Title: COPS8 (COP9 signalosome complex subunit 8) in Macaca fascicularis [G7PKD1]

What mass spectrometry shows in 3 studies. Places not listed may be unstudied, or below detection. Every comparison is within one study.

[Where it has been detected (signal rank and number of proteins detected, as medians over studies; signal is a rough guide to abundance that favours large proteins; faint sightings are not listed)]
- spinal cord [#1300 of 5200 (1 study)]
- cerebral cortex [#2500 of 5300 (1 study)]
- liver [#2400 of 4300 (1 study)]

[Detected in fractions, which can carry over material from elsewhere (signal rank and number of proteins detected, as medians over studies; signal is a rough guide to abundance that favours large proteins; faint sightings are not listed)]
- cerebral cortex, synaptosomes [#960 of 7900 (1 study)]